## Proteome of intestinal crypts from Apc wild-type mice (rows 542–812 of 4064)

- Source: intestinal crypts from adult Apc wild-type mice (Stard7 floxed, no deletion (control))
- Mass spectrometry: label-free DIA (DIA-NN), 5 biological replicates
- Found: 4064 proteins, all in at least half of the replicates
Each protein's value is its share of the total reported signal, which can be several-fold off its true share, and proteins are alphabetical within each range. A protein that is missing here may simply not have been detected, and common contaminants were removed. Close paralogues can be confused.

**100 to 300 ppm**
Aacs (Acetoacetyl-CoA synthetase); Abracl (Costars family protein ABRACL); Acad8 (Isobutyryl-CoA dehydrogenase, mitochondrial); Acadvl (Very long-chain specific acyl-CoA dehydrogenase, mitochondrial); Afdn (Afadin); Aimp1 (Aminoacyl tRNA synthase complex-interacting multifunctional protein 1); Akr1c14 (3-alpha-hydroxysteroid dehydrogenase type 1); Alb (Albumin).
Aldh1a1 (Aldehyde dehydrogenase 1A1); Aldh6a1 (Methylmalonate-semialdehyde/malonate-semialdehyde dehydrogenase [acylating], mitochondrial); Anxa1 (Annexin A1); Anxa3 (Annexin A3); Apoc1 (Apolipoprotein C-I); Apoe (Apolipoprotein E); App (Amyloid-beta precursor protein); Aprt (Adenine phosphoribosyltransferase).
Arfgap3 (ADP-ribosylation factor GTPase-activating protein 3); Arhgap17 (Rho GTPase-activating protein 17); Arhgdia (Rho GDP-dissociation inhibitor 1); Arpc2 (Actin-related protein 2/3 complex subunit 2); Arpc5l (Actin-related protein 2/3 complex subunit 5-like protein); Atad3a (ATPase family AAA domain-containing protein 3A); Atic (Bifunctional purine biosynthesis protein ATIC); Atp5pb (ATP synthase peripheral stalk subunit b, mitochondrial).
Atp6v1a (V-type proton ATPase catalytic subunit A); Atp6v1b2 (V-type proton ATPase subunit B, brain isoform); Bag6 (Large proline-rich protein BAG6); Bdh1 (D-beta-hydroxybutyrate dehydrogenase, mitochondrial); Bola2 (BolA-like protein 2); Bsg (Basigin); Btf3 (Transcription factor BTF3); Btf3l4 (Transcription factor BTF3 homolog 4).
Cacybp (Calcyclin-binding protein); Canx (Calnexin); Cap1 (Adenylyl cyclase-associated protein 1); Capg (Macrophage-capping protein); Capn2 (Calpain-2 catalytic subunit); Capza1 (F-actin-capping protein subunit alpha-1); Cdh1 (Cadherin-1); Ckap4 (Cytoskeleton-associated protein 4).
Clip1 (CAP-Gly domain-containing linker protein 1); Cltc (Clathrin heavy chain 1); Clybl (Citramalyl-CoA lyase, mitochondrial); Cmas (N-acylneuraminate cytidylyltransferase); Cmc1 (COX assembly mitochondrial protein homolog); Cnpy2 (Protein canopy homolog 2); Cntnap4 (Contactin-associated protein-like 4); Copb2 (Coatomer subunit beta').
Copg1 (Coatomer subunit gamma-1); Coro7 (Coronin-7); Cox5b (Cytochrome c oxidase subunit 5B, mitochondrial); Cpd (Carboxypeptidase D); Cpq (Carboxypeptidase Q); Cpt1a (Carnitine O-palmitoyltransferase 1, liver isoform); Crip1 (Cysteine-rich protein 1); Cstf2 (Cleavage stimulation factor subunit 2).
Ctnnd1 (Catenin delta-1); Ctsd (Cathepsin D); Dbi (Acyl-CoA-binding protein); Dbnl (Drebrin-like protein); Ddost (Dolichyl-diphosphooligosaccharide--protein glycosyltransferase 48 kDa subunit); Ddx17 (Probable ATP-dependent RNA helicase DDX17); Ddx21 (Nucleolar RNA helicase 2); Dek (Protein DEK).
Dhrs7b (Dehydrogenase/reductase SDR family member 7B); Dmbt1 (Scavenger receptor cysteine-rich domain-containing protein DMBT1); Ehd2 (EH domain-containing protein 2); Eif3a (Eukaryotic translation initiation factor 3 subunit A); Eif3c (Eukaryotic translation initiation factor 3 subunit C); Eif4a3 (Eukaryotic initiation factor 4A-III); Eif4h (Eukaryotic translation initiation factor 4H); Endod1 (Endonuclease domain-containing 1 protein).
Eny2 (Transcription and mRNA export factor ENY2); Epb41l1 (Band 4.1-like protein 1); Eps15l1 (Epidermal growth factor receptor substrate 15-like 1); Erp29 (Endoplasmic reticulum resident protein 29); Etfdh (Electron transfer flavoprotein-ubiquinone oxidoreductase, mitochondrial); Fabp2 (Fatty acid-binding protein, intestinal); Fam83h (Protein FAM83H); Fkbp1a (Peptidyl-prolyl cis-trans isomerase FKBP1A).
Fn1 (Fibronectin); Fubp3 (Far upstream element (FUSE)-binding protein 3); G3bp1 (Ras GTPase-activating protein-binding protein 1); Gadd45gip1 (Large ribosomal subunit protein mL64); Galnt12 (Polypeptide N-acetylgalactosaminyltransferase 12); Gatad2a (Transcriptional repressor p66 alpha); Gatc (Glutamyl-tRNA(Gln) amidotransferase subunit C, mitochondrial); Gipc2 (PDZ domain-containing protein GIPC2).
Glrx5 (Glutaredoxin-related protein 5, mitochondrial); Glud1 (Glutamate dehydrogenase 1, mitochondrial); Gna13 (Guanine nucleotide-binding protein subunit alpha-13); Golga1 (Golgin subfamily A member 1); Got2 (Aspartate aminotransferase, mitochondrial); Grhpr (Glyoxylate reductase/hydroxypyruvate reductase); Gstm2 (Glutathione S-transferase Mu 2); H1-3 (Histone H1.3).
H2-D1 (H-2 class I histocompatibility antigen, D-B alpha chain); Hadha (Trifunctional enzyme subunit alpha, mitochondrial); Hbb-b1 (Hemoglobin subunit beta-1); Hibch (3-hydroxyisobutyryl-CoA hydrolase, mitochondrial); Hk1 (Hexokinase-1); Hnrnpa0 (Heterogeneous nuclear ribonucleoprotein A0); Hnrnph3 (Heterogeneous nuclear ribonucleoprotein H3); Hnrnpul2 (Heterogeneous nuclear ribonucleoprotein U-like protein 2).
Hsd17b4 (Peroxisomal multifunctional enzyme type 2); Hsd17b8 ((3R)-3-hydroxyacyl-CoA dehydrogenase); Hsp90aa1 (Heat shock protein HSP 90-alpha); Hspa1b/Hspa1a (Heat shock 70 kDa protein 1B); Hspa4 (Heat shock 70 kDa protein 4); Hspb1 (Heat shock protein beta-1); Hsph1 (Heat shock protein 105 kDa); Idh1 (Isocitrate dehydrogenase [NADP] cytoplasmic).
Idh2 (Isocitrate dehydrogenase [NADP], mitochondrial); Idh3b (Isocitrate dehydrogenase); Ifit1bl1 (Interferon-induced protein with tetratricpeptide repeats 1B-like 1); Igha (Immunoglobulin heavy constant alpha); Ik (Protein Red); Insl5 (Insulin-like peptide INSL5); Ist1 (IST1 homolog); Itga3 (Integrin alpha-3).
Ivd (Isovaleryl-CoA dehydrogenase, mitochondrial); Khdrbs1 (KH domain-containing, RNA-binding, signal transduction-associated protein 1); Klc4 (Kinesin light chain 4); Klk1 (Kallikrein-1); Kpnb1 (Importin subunit beta-1); Lap3 (Cytosol aminopeptidase); Lcp1 (Plastin-2); Letm1 (Mitochondrial proton/calcium exchanger protein).
Lman1 (Protein ERGIC-53); Lum (Lumican); Lypla2 (Acyl-protein thioesterase 2); Man2b2 (Epididymis-specific alpha-mannosidase); Manf (Mesencephalic astrocyte-derived neurotrophic factor); Map7 (Ensconsin); Mat2b (Methionine adenosyltransferase 2 subunit beta); Mcee (Methylmalonyl-CoA epimerase, mitochondrial).
Mlec (Malectin); Mmut (Methylmalonyl-CoA mutase, mitochondrial); Mpc1 (Mitochondrial pyruvate carrier 1); Mrpl14 (Large ribosomal subunit protein uL14m); Mrpl15 (Large ribosomal subunit protein uL15m); Mrpl2 (Large ribosomal subunit protein uL2m); Mrpl21 (Large ribosomal subunit protein bL21m); Mrpl33 (Large ribosomal subunit protein bL33m).
Mrpl50 (Large ribosomal subunit protein mL50); Mrps16 (Small ribosomal subunit protein bS16m); Mrps22 (Small ribosomal subunit protein mS22); Mrps23 (Small ribosomal subunit protein mS23); Mrps28 (Small ribosomal subunit protein bS1m); Mrps33 (Small ribosomal subunit protein mS33); Mrps5 (Small ribosomal subunit protein uS5m); Mrps6 (Small ribosomal subunit protein bS6m).
Mrps7 (Small ribosomal subunit protein uS7m); Myo15b (Myosin XVB); Naprt (Nicotinate phosphoribosyltransferase); Ndufa12 (NADH dehydrogenase [ubiquinone] 1 alpha subcomplex subunit 12); Ndufa6 (NADH dehydrogenase [ubiquinone] 1 alpha subcomplex subunit 6); Ndufaf2 (NADH dehydrogenase [ubiquinone] 1 alpha subcomplex assembly factor 2); Ndufb11 (NADH dehydrogenase [ubiquinone] 1 beta subcomplex subunit 11, mitochondrial); Ndufb6 (NADH dehydrogenase [ubiquinone] 1 beta subcomplex subunit 6).
Ndufv1 (NADH dehydrogenase [ubiquinone] flavoprotein 1, mitochondrial); Nmes1 (Normal mucosa of esophagus-specific gene 1 protein); Nol4l (Nucleolar protein 4-like); Nt5c (5'(3')-deoxyribonucleotidase, cytosolic type); Numa1 (Nuclear mitotic apparatus protein 1); Numb (Protein numb homolog); Nup153 (Nuclear pore complex protein Nup153); Oxsr1 (Serine/threonine-protein kinase OSR1).
Pafah1b3 (Platelet-activating factor acetylhydrolase IB subunit alpha1); Pak2 (Serine/threonine-protein kinase PAK 2); Palld (Palladin); Pc (Pyruvate carboxylase, mitochondrial); Pcbp1 (Poly(rC)-binding protein 1); Pccb (Propionyl-CoA carboxylase beta chain, mitochondrial); Pcnp (PEST proteolytic signal-containing nuclear protein); Pdcd6ip (Programmed cell death 6-interacting protein).
Pdhb (Pyruvate dehydrogenase E1 component subunit beta, mitochondrial); Pdia6 (Protein disulfide-isomerase A6); Pdlim3 (PDZ and LIM domain protein 3); Pfdn2 (Prefoldin subunit 2); Pgd (6-phosphogluconate dehydrogenase, decarboxylating); Pgm2 (Phosphopentomutase); Phf5a (PHD finger-like domain-containing protein 5A); Pigr (Polymeric immunoglobulin receptor).
Plgrkt (Plasminogen receptor (KT)); Pmm2 (Phosphomannomutase 2); Poldip3 (Polymerase delta-interacting protein 3); Ppp1r1b (Protein phosphatase 1 regulatory subunit 1B); Ppp1r7 (Protein phosphatase 1 regulatory subunit 7); Prpf31 (U4/U6 small nuclear ribonucleoprotein Prp31); Prpf4 (U4/U6 small nuclear ribonucleoprotein Prp4); Psmb10 (Proteasome subunit beta type-10).
Psmc3 (26S proteasome regulatory subunit 6A); Psmd6 (26S proteasome non-ATPase regulatory subunit 6); Psme1 (Proteasome activator complex subunit 1); Rab35 (Ras-related protein Rab-35); Rabif (Guanine nucleotide exchange factor MSS4); Rars2 (Probable arginine--tRNA ligase, mitochondrial); Rbm14 (RNA-binding protein 14); Rbm22 (Pre-mRNA-splicing factor RBM22).
Rbmxl1/Rbmx (RNA binding motif protein, X-linked-like-1); Rhot1 (Mitochondrial Rho GTPase 1); Rnps1 (RNA-binding protein with serine-rich domain 1); Rpe (Ribulose-phosphate 3-epimerase); Rpl35 (Large ribosomal subunit protein uL29); Rpl38 (Large ribosomal subunit protein eL38); Rpl39 (Large ribosomal subunit protein eL39); Rpl9 (Large ribosomal subunit protein uL6).
Rplp2 (Large ribosomal subunit protein P2); Rprd1b (Regulation of nuclear pre-mRNA domain-containing protein 1B); Rps15a (Small ribosomal subunit protein uS8); Rps26 (Small ribosomal subunit protein eS26); Rps27a (Ubiquitin-ribosomal protein eS31 fusion protein); Rps3 (Small ribosomal subunit protein uS3); Rps5 (Small ribosomal subunit protein uS7); Rps6ka3 (Ribosomal protein S6 kinase alpha-3).
Rps7 (Small ribosomal subunit protein eS7); Rpsa (Small ribosomal subunit protein uS2); Ruvbl1 (RuvB-like 1); Ruvbl2 (RuvB-like 2); Sec16a (Protein transport protein Sec16A); Selenof (Selenoprotein F); Sephs2 (Selenide, water dikinase 2); Serpinb5 (Serpin B5).
Sh3gl1 (Endophilin-A2); Shmt1 (Serine hydroxymethyltransferase, cytosolic); Shmt2 (Serine hydroxymethyltransferase, mitochondrial); Slc12a2 (Solute carrier family 12 member 2); Slc3a2 (Amino acid transporter heavy chain SLC3A2); Smc1a (Structural maintenance of chromosomes protein 1A); Snrpd3 (Small nuclear ribonucleoprotein Sm D3); Son (Protein SON).
Spint1 (Kunitz-type protease inhibitor 1); Srp68 (Signal recognition particle subunit SRP68); Srrm2 (Serine/arginine repetitive matrix protein 2); Srsf1 (Serine/arginine-rich splicing factor 1); Stip1 (Stress-induced-phosphoprotein 1); Stmn1 (Stathmin); Strn (Striatin); Stx7 (Syntaxin-7).
Supt16h (FACT complex subunit SPT16); Svs3a (Seminal vesicle secretory protein 3A); Tagln2 (Transgelin-2); Tcp1 (T-complex protein 1 subunit alpha); Timm8a1 (Mitochondrial import inner membrane translocase subunit Tim8 A); Tjp2 (Tight junction protein 2); Tmed9 (Transmembrane emp24 domain-containing protein 9); Tmpo (Lamina-associated polypeptide 2, isoforms alpha/zeta).
Tom1 (Target of Myb1 membrane trafficking protein); Tpd52 (Tumor protein D52); Tppp3 (Tubulin polymerization-promoting protein family member 3); Tprn (Taperin); Trap1 (Heat shock protein 75 kDa, mitochondrial); Trip10 (Cdc42-interacting protein 4); Tspan8 (Tetraspanin-8); Twf1 (Twinfilin-1).
Txnl1 (Thioredoxin-like protein 1); Ube2k (Ubiquitin-conjugating enzyme E2 K); Ube2m (NEDD8-conjugating enzyme Ubc12); Ubtf (Nucleolar transcription factor 1); Upf1 (Regulator of nonsense transcripts 1); Uqcrc2 (Cytochrome b-c1 complex subunit 2, mitochondrial); Usp39 (Ubiquitin carboxyl-terminal hydrolase 39); Vapb (Vesicle-associated membrane protein-associated protein B).
Vcp (Transitional endoplasmic reticulum ATPase); Vdac2 (Non-selective voltage-gated ion channel VDAC2); Vps4b (Vacuolar protein sorting-associated protein 4B); Vti1a (Vesicle transport through interaction with t-SNAREs homolog 1A); Wdr1 (WD repeat-containing protein 1); Wrnip1 (ATPase WRNIP1); Zcchc8 (Zinc finger CCHC domain-containing protein 8).